# UDP-arabinopyranose mutase (LOC100784882) in Glycine max

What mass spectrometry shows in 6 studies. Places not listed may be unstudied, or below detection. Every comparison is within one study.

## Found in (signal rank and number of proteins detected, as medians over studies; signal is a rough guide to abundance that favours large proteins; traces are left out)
• leaf: no. 500 of 1900 (3 studies, 360 to 500)
• seed: no. 990 of 3500 (1 study)
• leaf (Glycine max with Tetranychus urticae): no. 490 of 840 (1 study)
• root: no. 1600 of 5500 (1 study)
• alternative protein food: no. 2600 of 4300 (1 study)